STXBP3 (Syntaxin binding protein 3), Chlorocebus sabaeus

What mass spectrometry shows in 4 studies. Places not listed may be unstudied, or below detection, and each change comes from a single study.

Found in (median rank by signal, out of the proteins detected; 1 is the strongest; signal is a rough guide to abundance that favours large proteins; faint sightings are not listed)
Vero E6 cells: no. 2100 of 5100 (2 studies, 1600 to 2600)
COS-7 cells: no. 3500 of 7900 (1 study)
Vero E6 cells (Chlorocebus sabaeus with Severe acute respiratory syndrome coronavirus 2): no. 2600 of 4400 (3 studies, 1800 to 2700)